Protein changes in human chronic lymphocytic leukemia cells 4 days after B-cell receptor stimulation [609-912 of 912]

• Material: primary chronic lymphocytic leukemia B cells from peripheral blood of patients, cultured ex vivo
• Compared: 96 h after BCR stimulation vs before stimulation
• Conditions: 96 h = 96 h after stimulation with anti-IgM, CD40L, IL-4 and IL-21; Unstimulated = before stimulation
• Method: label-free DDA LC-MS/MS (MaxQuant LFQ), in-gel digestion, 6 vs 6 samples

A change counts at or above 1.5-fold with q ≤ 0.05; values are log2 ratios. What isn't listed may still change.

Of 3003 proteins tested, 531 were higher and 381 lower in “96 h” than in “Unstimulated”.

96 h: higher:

| gene | log2 fold change | same direction in |
| --- | --- | --- |
| PPP6R3 | +0.9 | 6/6 |
| NME2 | +0.9 | 6/6 |
| EIF6 | +0.9 | 6/6 |
| CLPX | +0.9 | 4/4 |
| MRPS2 | +0.9 | 6/6 |
| EIF2A | +0.9 | 6/6 |
| RABGGTA | +0.9 | 3/3 |
| CANX | +0.9 | 6/6 |
| PPA1 | +0.9 | 6/6 |
| PTRH2 | +0.9 | 5/5 |
| TBRG4 | +0.9 | 6/6 |
| SEL1L | +0.9 | 6/6 |
| FKBP2 | +0.9 | 6/6 |
| HSPA14 | +0.9 | 6/6 |
| NOC4L | +0.9 | 6/6 |
| EIF4H | +0.9 | 6/6 |
| TM9SF2 | +0.9 | 5/6 |
| LIG1 | +0.9 | 5/6 |
| ARF4 | +0.9 | 6/6 |
| FKBP4 | +0.9 | 6/6 |
| ERAP2 | +0.9 | 5/5 |
| LRRC59 | +0.9 | 6/6 |
| MRPL50 | +0.9 | 5/5 |
| TUBA1B | +0.9 | 6/6 |
| GEMIN4 | +0.9 | 5/5 |
| MAP2K1 | +0.9 | 6/6 |
| NIP7 | +0.9 | 6/6 |
| PPID | +0.9 | 6/6 |
| MRPS23 | +0.9 | 5/5 |
| ACOX3 | +0.9 | 4/4 |
| NOL11 | +0.9 | 6/6 |
| QARS1 | +0.9 | 6/6 |
| LCP1 | +0.9 | 6/6 |
| ELAC2 | +0.9 | 6/6 |
| TBL3 | +0.9 | 6/6 |
| G3BP2 | +0.9 | 6/6 |
| PRDX4 | +0.9 | 6/6 |
| ETF1 | +0.9 | 6/6 |
| NAT10 | +0.9 | 5/6 |
| RAB27A | +0.9 | 5/5 |
| MSH6 | +0.9 | 5/6 |
| CDK5 | +0.9 | 5/5 |
| ACSL4 | +0.9 | 5/5 |
| RPL22 | +0.9 | 6/6 |
| DNAJA3 | +0.8 | 6/6 |
| DHX29 | +0.8 | 5/6 |
| FKBP15 | +0.8 | 5/6 |
| EIF3J | +0.8 | 6/6 |
| EPRS1 | +0.8 | 6/6 |
| PEX14 | +0.8 | 5/5 |
| EIF2B4 | +0.8 | 6/6 |
| PSMG2 | +0.8 | 6/6 |
| YTHDF2 | +0.8 | 6/6 |
| ARFGAP2 | +0.8 | 6/6 |
| PDIA4 | +0.8 | 6/6 |
| NUDCD3 | +0.8 | 3/3 |
| EMG1 | +0.8 | 6/6 |
| FAM98A | +0.8 | 5/5 |
| MRPL44 | +0.8 | 6/6 |
| NAP1L1 | +0.8 | 6/6 |
| MYL12B/MYL9 | +0.8 | 6/6 |
| STMN1 | +0.8 | 5/6 |
| HSPBP1 | +0.8 | 4/5 |
| EEF2 | +0.8 | 6/6 |
| ABCF1 | +0.8 | 5/6 |
| TAP1 | +0.8 | 5/6 |
| PDCD11 | +0.8 | 6/6 |
| TNPO3 | +0.8 | 6/6 |
| CWC22 | +0.8 | 6/6 |
| GOT1 | +0.8 | 6/6 |
| HSPA9 | +0.8 | 6/6 |
| SLAMF6 | +0.8 | 6/6 |
| KIF2A | +0.8 | 5/6 |
| PWP2 | +0.8 | 5/5 |
| HGH1 | +0.8 | 6/6 |
| SHMT2 | +0.8 | 6/6 |
| KIF5B | +0.8 | 6/6 |
| TAPBP | +0.8 | 6/6 |
| CUL1 | +0.8 | 6/6 |
| RRP9 | +0.8 | 6/6 |
| TOLLIP | +0.8 | 6/6 |
| EIF4B | +0.8 | 6/6 |
| C3orf38 | +0.8 | 5/5 |
| DRG2 | +0.8 | 5/6 |
| STK38L | +0.8 | 4/4 |
| LRRFIP1 | +0.8 | 6/6 |
| RAB21 | +0.8 | 6/6 |
| KPNA3 | +0.8 | 4/4 |
| CAD | +0.8 | 6/6 |
| DDX3X | +0.8 | 6/6 |
| AARS2 | +0.8 | 6/6 |
| RANBP1 | +0.8 | 6/6 |
| PGAM5 | +0.8 | 6/6 |
| M6PR | +0.8 | 5/6 |
| COPE | +0.8 | 6/6 |
| PFN1 | +0.8 | 6/6 |
| GOLT1B | +0.8 | 4/5 |
| NMI | +0.8 | 6/6 |
| CNPY2 | +0.8 | 6/6 |
| UTP14A | +0.7 | 6/6 |
| CCDC50 | +0.7 | 5/6 |
| UPF1 | +0.7 | 6/6 |
| GLMN | +0.7 | 6/6 |
| NAA50 | +0.7 | 6/6 |
| CCDC47 | +0.7 | 6/6 |
| RPS16 | +0.7 | 6/6 |
| FKBP1A | +0.7 | 4/5 |
| GLS | +0.7 | 6/6 |
| LPCAT1 | +0.7 | 6/6 |
| ALDOC | +0.7 | 6/6 |
| ARL8A | +0.7 | 3/3 |
| KLC1 | +0.7 | 6/6 |
| GIGYF2 | +0.7 | 5/5 |
| FXR1 | +0.7 | 6/6 |
| MRPL23 | +0.7 | 5/5 |
| SND1 | +0.7 | 6/6 |
| WDR11 | +0.7 | 5/6 |
| MRPS27 | +0.7 | 6/6 |
| POLR1C | +0.7 | 5/5 |
| ARL1 | +0.7 | 6/6 |
| SEC61A1 | +0.7 | 5/6 |
| NAPA | +0.7 | 6/6 |
| HSPA8 | +0.7 | 6/6 |
| EIF2S2 | +0.7 | 6/6 |
| ARL8B | +0.7 | 6/6 |
| LRPPRC | +0.7 | 6/6 |
| EED | +0.7 | 6/6 |
| YTHDF3 | +0.7 | 4/4 |
| DNAJA1 | +0.7 | 6/6 |
| MTHFD1 | +0.7 | 6/6 |
| DPYSL2 | +0.7 | 6/6 |
| SCYL1 | +0.7 | 6/6 |
| MRPL39 | +0.7 | 6/6 |
| HBS1L | +0.7 | 4/4 |
| MRPL38 | +0.7 | 6/6 |
| BCCIP | +0.7 | 5/6 |
| EIF2S1 | +0.7 | 6/6 |
| PDCD5 | +0.7 | 5/5 |
| NARS1 | +0.7 | 6/6 |
| PSMB7 | +0.7 | 5/6 |
| PPP2R5D | +0.7 | 4/4 |
| PKM | +0.7 | 6/6 |
| LMAN1 | +0.7 | 6/6 |
| ATP1B3 | +0.7 | 6/6 |
| DDX41 | +0.7 | 6/6 |
| RPS19 | +0.7 | 6/6 |
| EIF2S3/EIF2S3B | +0.7 | 6/6 |
| IRF4 | +0.7 | 6/6 |
| TMOD3 | +0.7 | 6/6 |
| BOLA2 | +0.7 | 6/6 |
| SLC25A5 | +0.7 | 6/6 |
| TMED9 | +0.7 | 6/6 |
| TIMM44 | +0.7 | 6/6 |
| EIF2B1 | +0.7 | 5/6 |
| GCN1 | +0.7 | 6/6 |
| UAP1 | +0.7 | 5/6 |
| GART | +0.7 | 6/6 |
| RAB1A | +0.7 | 6/6 |
| BZW1 | +0.7 | 6/6 |
| RAB7A | +0.7 | 6/6 |
| SARS1 | +0.7 | 6/6 |
| RASAL3 | +0.7 | 6/6 |
| SRI | +0.7 | 5/6 |
| PNP | +0.7 | 5/6 |
| DOCK10 | +0.6 | 6/6 |
| SNX17 | +0.6 | 6/6 |
| RPLP0/RPLP0P6 | +0.6 | 6/6 |
| EIF5B | +0.6 | 6/6 |
| TBC1D15 | +0.6 | 6/6 |
| RPLP1 | +0.6 | 5/6 |
| AASDHPPT | +0.6 | 6/6 |
| NOMO2/NOMO3 | +0.6 | 6/6 |
| RSU1 | +0.6 | 6/6 |
| EXOC1 | +0.6 | 5/5 |
| FAF2 | +0.6 | 6/6 |
| LAP3 | +0.6 | 6/6 |
| LARS2 | +0.6 | 6/6 |
| LMAN2 | +0.6 | 6/6 |
| EEF1B2 | +0.6 | 6/6 |
| UTP18 | +0.6 | 6/6 |
| PSMD9 | +0.6 | 5/6 |
| ARFGAP1 | +0.6 | 6/6 |
| MRPL46 | +0.6 | 6/6 |
| GSDMD | +0.6 | 6/6 |
| PMVK | +0.6 | 5/6 |
| TUBB4B | +0.6 | 6/6 |
| EIF2B3 | +0.6 | 5/6 |
| CKAP5 | +0.6 | 6/6 |
| YBX3 | +0.6 | 6/6 |
| IPO5 | +0.6 | 6/6 |
| MYDGF | +0.6 | 6/6 |
| COPG1 | +0.6 | 6/6 |
| PSMD11 | +0.6 | 6/6 |
| RAB6A | +0.6 | 6/6 |
| TXNL1 | +0.6 | 6/6 |
| DCP1A | +0.6 | 6/6 |
| ATP6V0D1 | +0.6 | 6/6 |
| EEF1D | +0.6 | 6/6 |
| KARS1 | +0.6 | 6/6 |
| MRPL1 | +0.6 | 6/6 |
| RPS20 | +0.6 | 6/6 |
| MMS19 | +0.6 | 6/6 |
| EEF1E1 | +0.6 | 6/6 |
| COPS7A | +0.6 | 5/6 |
| CHORDC1 | +0.6 | 5/6 |
| BLMH | +0.6 | 5/6 |

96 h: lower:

| gene | log2 fold change | same direction in |
| --- | --- | --- |
| PRCP | -0.7 | 6/6 |
| PYCR3 | -0.7 | 6/6 |
| ACOT1 | -0.7 | 6/6 |
| HCFC1 | -0.7 | 6/6 |
| ARHGAP44 | -0.7 | 3/3 |
| PTGR2 | -0.7 | 4/4 |
| ADK | -0.7 | 6/6 |
| ALOX5AP | -0.7 | 6/6 |
| GMPR2 | -0.7 | 6/6 |
| NFYC | -0.7 | 5/5 |
| VIM | -0.7 | 6/6 |
| CLIC1 | -0.7 | 6/6 |
| SUB1 | -0.7 | 6/6 |
| GPX4 | -0.7 | 5/5 |
| MAPRE2 | -0.7 | 5/5 |
| HIBADH | -0.7 | 6/6 |
| RPA1 | -0.7 | 6/6 |
| KDM4B | -0.7 | 6/6 |
| CORO1C | -0.7 | 6/6 |
| SH3GLB2 | -0.7 | 6/6 |
| CCS | -0.7 | 6/6 |
| NT5C2 | -0.7 | 6/6 |
| MAP1S | -0.7 | 6/6 |
| SDHB | -0.7 | 6/6 |
| SOD2 | -0.7 | 6/6 |
| HGS | -0.7 | 6/6 |
| CKAP4 | -0.7 | 6/6 |
| METTL16 | -0.7 | 5/5 |
| DGUOK | -0.7 | 5/6 |
| UHRF2 | -0.7 | 3/3 |
| BIN1 | -0.7 | 6/6 |
| GMFG | -0.7 | 6/6 |
| GAR1 | -0.7 | 5/6 |
| PCMT1 | -0.7 | 6/6 |
| PIK3R4 | -0.7 | 6/6 |
| PSMD5 | -0.7 | 6/6 |
| LUC7L2/FMC1 | -0.7 | 6/6 |
| PTRHD1 | -0.7 | 5/6 |
| S100A10 | -0.7 | 3/3 |
| NCKAP1L | -0.7 | 5/6 |
| RUFY1 | -0.7 | 6/6 |
| NOSIP | -0.7 | 6/6 |
| BROX | -0.7 | 6/6 |
| YWHAZ | -0.7 | 6/6 |
| ABAT | -0.7 | 6/6 |
| USP9X | -0.7 | 4/5 |
| OPA1 | -0.7 | 6/6 |
| XRCC6 | -0.7 | 6/6 |
| SEPTIN9 | -0.6 | 6/6 |
| RPA2 | -0.6 | 6/6 |
| AKR1B1 | -0.6 | 6/6 |
| RCC1 | -0.6 | 6/6 |
| PPP3CA | -0.6 | 6/6 |
| SNX5 | -0.6 | 6/6 |
| USP11 | -0.6 | 6/6 |
| THAP11 | -0.6 | 5/5 |
| EML4 | -0.6 | 6/6 |
| MTAP | -0.6 | 5/6 |
| DEF6 | -0.6 | 5/6 |
| MCU | -0.6 | 5/5 |
| XPO7 | -0.6 | 6/6 |
| CORO7 | -0.6 | 6/6 |
| HERC4 | -0.6 | 6/6 |
| UBA6 | -0.6 | 6/6 |
| PEBP1 | -0.6 | 6/6 |
| UGP2 | -0.6 | 6/6 |
| TPP1 | -0.6 | 6/6 |
| RAC2 | -0.6 | 6/6 |
| HEBP2 | -0.6 | 6/6 |
| STX7 | -0.6 | 6/6 |
| PSIP1 | -0.6 | 6/6 |
| SCAF11 | -0.6 | 5/5 |
| UBXN7 | -0.6 | 6/6 |
| SLC25A24 | -0.6 | 6/6 |
| PRAG1 | -0.6 | 5/5 |
| SNRPD3 | -0.6 | 6/6 |
| METTL3 | -0.6 | 6/6 |
| CTBP1 | -0.6 | 6/6 |
| SNX9 | -0.6 | 6/6 |
| RAD21 | -0.6 | 6/6 |
| YY1/YY2 | -0.6 | 6/6 |
| BRI3BP | -0.6 | 6/6 |
| NUP214 | -0.6 | 6/6 |
| PTPN7 | -0.6 | 6/6 |
| SEC23A | -0.6 | 6/6 |
| CAPG | -0.6 | 6/6 |
| ASAH1 | -0.6 | 6/6 |
| THRAP3 | -0.6 | 6/6 |
| TAF6 | -0.6 | 5/5 |
| CPPED1 | -0.6 | 5/5 |
| NDUFV1 | -0.6 | 6/6 |
| ANP32A | -0.6 | 6/6 |
| RNPEP | -0.6 | 6/6 |
| ACAA2 | -0.6 | 6/6 |
| PLCG2 | -0.6 | 6/6 |
| UQCR10 | -0.6 | 5/6 |
| SIRT5 | -0.6 | 5/5 |
| GNA13 | -0.6 | 6/6 |